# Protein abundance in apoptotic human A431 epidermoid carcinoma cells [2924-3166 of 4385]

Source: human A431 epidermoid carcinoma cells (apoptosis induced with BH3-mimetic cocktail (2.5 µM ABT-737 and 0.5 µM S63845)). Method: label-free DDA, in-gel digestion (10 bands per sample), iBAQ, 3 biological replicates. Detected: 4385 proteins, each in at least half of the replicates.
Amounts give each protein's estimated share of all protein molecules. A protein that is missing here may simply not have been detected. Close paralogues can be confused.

NUP205 [Q92621]: 8 ppm; CUL5 [Q93034]: 7.9 ppm; SUN2 [Q9UH99]: 7.9 ppm; MLKL [Q8NB16]: 7.9 ppm; MORF4L2 [Q15014]: 7.9 ppm; SYVN1 [Q86TM6]: 7.9 ppm; CYP1B1 [Q16678]: 7.8 ppm; GLA [P06280]: 7.8 ppm; STX5 [Q13190]: 7.8 ppm; PPP6R3 [Q5H9R7]: 7.8 ppm; DUS2 [Q9NX74]: 7.8 ppm; HTATSF1 [O43719]: 7.8 ppm; POLR1B [Q9H9Y6]: 7.8 ppm; TOR1AIP2 [Q8NFQ8]: 7.8 ppm; ITPK1 [Q13572]: 7.7 ppm; FIP1L1 [Q6UN15]: 7.7 ppm; STAT2 [P52630]: 7.7 ppm; EPS15 [P42566]: 7.7 ppm.
AP1S3 [Q96PC3]: 7.6 ppm; RNF7 [Q9UBF6]: 7.6 ppm, found in 2 of 3; MAVS [Q7Z434]: 7.6 ppm; ALDH3A1 [P30838]: 7.6 ppm; HSPA4L [O95757]: 7.6 ppm; PGGT1B [P53609]: 7.6 ppm; PPP1R8 [Q12972]: 7.6 ppm; TMEM65 [Q6PI78]: 7.6 ppm; XRCC1 [P18887]: 7.6 ppm; MPZL1 [O95297]: 7.6 ppm; CARD19 [Q96LW7]: 7.6 ppm, found in 2 of 3; PDXDC1 [Q6P996]: 7.5 ppm; NDUFS6 [O75380]: 7.5 ppm; VTI1A [Q96AJ9]: 7.5 ppm; GOLPH3L [Q9H4A5]: 7.5 ppm; MYADM [Q96S97]: 7.5 ppm; RHOT1 [Q8IXI2]: 7.5 ppm; CHURC1 [Q8WUH1]: 7.5 ppm.
NDUFB7 [P17568]: 7.5 ppm, found in 2 of 3; POP1 [Q99575]: 7.5 ppm; SKIC3 [Q6PGP7]: 7.5 ppm; TAF15 [Q92804]: 7.5 ppm; UBE3A [Q05086]: 7.5 ppm; AIDA [Q96BJ3]: 7.4 ppm; RBBP9 [O75884]: 7.4 ppm; PPP4R3A [Q6IN85]: 7.4 ppm; GTF2E2 [P29084]: 7.4 ppm; LNPEP [Q9UIQ6]: 7.4 ppm; CHCHD2/CHCHD2P9 [Q9Y6H1]: 7.4 ppm, found in 2 of 3; ANO6 [Q4KMQ2]: 7.4 ppm; SPNS1 [Q9H2V7]: 7.4 ppm; DIMT1 [Q9UNQ2]: 7.4 ppm; SLC29A1 [Q99808]: 7.4 ppm; EFCAB5 [A4FU69]: 7.4 ppm; CCNB1 [P14635]: 7.4 ppm; SSNA1 [O43805]: 7.3 ppm.
FNTB [P49356]: 7.3 ppm, found in 2 of 3; QSOX2 [Q6ZRP7]: 7.3 ppm; RFK [Q969G6]: 7.3 ppm; SFT2D3 [Q587I9]: 7.3 ppm; IRGQ [Q8WZA9]: 7.3 ppm; HDHD3 [Q9BSH5]: 7.2 ppm, found in 2 of 3; TBRG4 [Q969Z0]: 7.2 ppm; CDC16 [Q13042]: 7.2 ppm; ANAPC16 [Q96DE5]: 7.2 ppm; RPP38 [P78345]: 7.2 ppm; ITPR3 [Q14573]: 7.2 ppm; ARMC8 [Q8IUR7]: 7.2 ppm; SPTBN2 [O15020]: 7.2 ppm; SELENOS [Q9BQE4]: 7.2 ppm; FUNDC2 [Q9BWH2]: 7.2 ppm, found in 2 of 3; SQSTM1 [Q13501]: 7.1 ppm; ANKFY1 [Q9P2R3]: 7.1 ppm; PRPSAP2 [O60256]: 7.1 ppm.
POLD4 [Q9HCU8]: 7.1 ppm; ACOX3 [O15254]: 7.1 ppm; NUP54 [Q7Z3B4]: 7.1 ppm; KIFBP [Q96EK5]: 7.1 ppm; ARPIN [Q7Z6K5]: 7.1 ppm; AAMP [Q13685]: 7.1 ppm; CAST [P20810]: 7 ppm; TRAPPC1 [Q9Y5R8]: 7 ppm; VANGL1 [Q8TAA9]: 7 ppm; PDF [Q9HBH1]: 7 ppm; PKP1 [Q13835]: 7 ppm; UNC119B [A6NIH7]: 7 ppm; PXMP2 [Q9NR77]: 7 ppm, found in 2 of 3; UBE2G1 [P62253]: 7 ppm; ITFG1 [Q8TB96]: 7 ppm; IMPA2 [O14732]: 6.9 ppm; CYSRT1 [A8MQ03]: 6.9 ppm; FKBP11 [Q9NYL4]: 6.9 ppm.
UBE2Q1 [Q7Z7E8]: 6.9 ppm; MDP1 [Q86V88]: 6.9 ppm; ZC3H15 [Q8WU90]: 6.9 ppm; DCAKD [Q8WVC6]: 6.9 ppm, found in 2 of 3; MLST8 [Q9BVC4]: 6.9 ppm, found in 2 of 3; KIFAP3 [Q92845]: 6.9 ppm; CCNK [O75909]: 6.9 ppm; MPI [P34949]: 6.9 ppm; PPP1R2/PPP1R2B [P41236]: 6.9 ppm, found in 2 of 3; FABP4 [P15090]: 6.9 ppm; ICAM1 [P05362]: 6.8 ppm; MYBBP1A [Q9BQG0]: 6.8 ppm; IKBIP [Q70UQ0]: 6.8 ppm; CCDC127 [Q96BQ5]: 6.8 ppm; GBP2 [P32456]: 6.8 ppm; DNASE2 [O00115]: 6.8 ppm; DNTTIP1 [Q9H147]: 6.8 ppm; GTF2A1 [P52655]: 6.8 ppm, found in 2 of 3.
NENF [Q9UMX5]: 6.8 ppm; MFN2 [O95140]: 6.7 ppm; RAB31 [Q13636]: 6.7 ppm, found in 2 of 3; IMPACT [Q9P2X3]: 6.7 ppm; MYO18A [Q92614]: 6.7 ppm; TMEM41B [Q5BJD5]: 6.7 ppm; SDC4 [P31431]: 6.7 ppm; PRPF18 [Q99633]: 6.7 ppm; TUBB3 [Q13509]: 6.7 ppm; TRIP6 [Q15654]: 6.7 ppm; CDSN [Q15517]: 6.7 ppm; PXN [P49023]: 6.7 ppm; QTRT2 [Q9H974]: 6.7 ppm; CMC4 [P56277]: 6.6 ppm; HOMER3 [Q9NSC5]: 6.6 ppm; SPTLC2 [O15270]: 6.6 ppm; GPN3 [Q9UHW5]: 6.6 ppm; PSEN1 [P49768]: 6.6 ppm, found in 2 of 3.
AP4S1 [Q9Y587]: 6.6 ppm; POLR1A [O95602]: 6.6 ppm; TRIP10 [Q15642]: 6.6 ppm; NFKB1 [P19838]: 6.6 ppm; RRM2 [P31350]: 6.6 ppm; HDHD2 [Q9H0R4]: 6.6 ppm; GOSR2 [O14653]: 6.6 ppm; CCDC93 [Q567U6]: 6.6 ppm; NPC1 [O15118]: 6.6 ppm; SIRT3 [Q9NTG7]: 6.6 ppm; MB21D2 [Q8IYB1]: 6.5 ppm; TMED3 [Q9Y3Q3]: 6.5 ppm; SLC12A6 [Q9UHW9]: 6.5 ppm; EIF4E2 [O60573]: 6.5 ppm; NAT14 [Q8WUY8]: 6.5 ppm; DPH5 [Q9H2P9]: 6.5 ppm, found in 2 of 3; ALDH5A1 [P51649]: 6.5 ppm; EML3 [Q32P44]: 6.5 ppm.
COMMD7 [Q86VX2]: 6.5 ppm, found in 2 of 3; DNAAF10 [Q96MX6]: 6.5 ppm; DUSP12 [Q9UNI6]: 6.4 ppm; SH2D3A [Q9BRG2]: 6.4 ppm, found in 2 of 3; LRSAM1 [Q6UWE0]: 6.4 ppm; ELP6 [Q0PNE2]: 6.4 ppm; VPS33B [Q9H267]: 6.4 ppm; SCAF4 [O95104]: 6.4 ppm; AP1M1 [Q9BXS5]: 6.4 ppm; RIPK1 [Q13546]: 6.4 ppm; NUP107 [P57740]: 6.4 ppm; TMX4 [Q9H1E5]: 6.3 ppm; GDAP1 [Q8TB36]: 6.3 ppm; SDCBP [O00560]: 6.3 ppm; HARS2 [P49590]: 6.3 ppm; FXN [Q16595]: 6.3 ppm; TAGLN [Q01995]: 6.3 ppm; GRIPAP1 [Q4V328]: 6.3 ppm.
KRAS [P01116]: 6.3 ppm, found in 2 of 3; LYRM2 [Q9NU23]: 6.3 ppm, found in 2 of 3; APOBEC3C [Q9NRW3]: 6.3 ppm; ELMO3 [Q96BJ8]: 6.3 ppm; MYO19 [Q96H55]: 6.3 ppm; UTP15 [Q8TED0]: 6.3 ppm; LGALSL [Q3ZCW2]: 6.3 ppm; MACF1 [Q9UPN3]: 6.2 ppm; OGFOD1 [Q8N543]: 6.2 ppm; IGSF3 [O75054]: 6.2 ppm; THRAP3 [Q9Y2W1]: 6.2 ppm; TP63 [Q9H3D4]: 6.2 ppm; RBM28 [Q9NW13]: 6.2 ppm; NUP88 [Q99567]: 6.2 ppm; CAMK2D [Q13557]: 6.2 ppm; BYSL [Q13895]: 6.1 ppm; CDC23 [Q9UJX2]: 6.1 ppm; UBQLN4 [Q9NRR5]: 6.1 ppm.
SKIC2 [Q15477]: 6.1 ppm; COPZ2 [Q9P299]: 6.1 ppm; CYTH1/CYTH2/CYTH3 [Q15438]: 6.1 ppm; VRK1 [Q99986]: 6.1 ppm; SLC25A32 [Q9H2D1]: 6.1 ppm; PDZD11 [Q5EBL8]: 6.1 ppm; FASTKD2 [Q9NYY8]: 6.1 ppm; AACS [Q86V21]: 6.1 ppm; RAB32 [Q13637]: 6.1 ppm; HMG20A [Q9NP66]: 6.1 ppm; ERG28 [Q9UKR5]: 6.1 ppm; COG4 [Q9H9E3]: 6.1 ppm; ACSL1 [P33121]: 6.1 ppm; POLB [P06746]: 6.1 ppm; AGA [P20933]: 6 ppm, found in 2 of 3; FRG1 [Q14331]: 6 ppm, found in 2 of 3; DPY30 [Q9C005]: 6 ppm; WDR48 [Q8TAF3]: 6 ppm.
KCMF1 [Q9P0J7]: 6 ppm; EXOC3 [O60645]: 6 ppm; MIA3 [Q5JRA6]: 6 ppm; CDK9 [P50750]: 6 ppm; TRIM22 [Q8IYM9]: 6 ppm, found in 2 of 3; DEGS1 [O15121]: 6 ppm; TIMM21 [Q9BVV7]: 6 ppm; BOLA1 [Q9Y3E2]: 6 ppm; SCPEP1 [Q9HB40]: 6 ppm; NXT1 [Q9UKK6]: 6 ppm, found in 2 of 3; TTN [Q8WZ42]: 6 ppm; PIP4K2C [Q8TBX8]: 6 ppm; GTF2H3 [Q13889]: 5.9 ppm; SH3KBP1 [Q96B97]: 5.9 ppm; STRN4 [Q9NRL3]: 5.9 ppm; INTS13 [Q9NVM9]: 5.9 ppm; TMEM68 [Q96MH6]: 5.9 ppm; PRKAR1A [P10644]: 5.9 ppm.
ADAM10 [O14672]: 5.9 ppm; PCCB [P05166]: 5.9 ppm; ALDH1L1 [O75891]: 5.9 ppm; COQ5 [Q5HYK3]: 5.9 ppm; MOCS3 [O95396]: 5.9 ppm, found in 2 of 3; KIF2A [O00139]: 5.9 ppm; PDE12 [Q6L8Q7]: 5.8 ppm; IRF2BP2 [Q7Z5L9]: 5.8 ppm; NUP133 [Q8WUM0]: 5.8 ppm; YY1 [P25490]: 5.8 ppm; NT5E [P21589]: 5.8 ppm; SMYD5 [Q6GMV2]: 5.8 ppm; SPRYD7 [Q5W111]: 5.8 ppm, found in 2 of 3; TOMM6 [Q96B49]: 5.8 ppm; HACL1 [Q9UJ83]: 5.8 ppm; PRSS8 [Q16651]: 5.8 ppm; P3H2 [Q8IVL5]: 5.8 ppm, found in 2 of 3; ELAC2 [Q9BQ52]: 5.8 ppm.
NSUN5 [Q96P11]: 5.8 ppm; MSTO1 [Q9BUK6]: 5.7 ppm, found in 2 of 3; MTOR [P42345]: 5.7 ppm; GNAO1 [P09471]: 5.7 ppm; PSME4 [Q14997]: 5.7 ppm; CIB1 [Q99828]: 5.7 ppm; KLK6 [Q92876]: 5.7 ppm; ORMDL3 [Q8N138]: 5.7 ppm, found in 2 of 3; OASL [Q15646]: 5.7 ppm.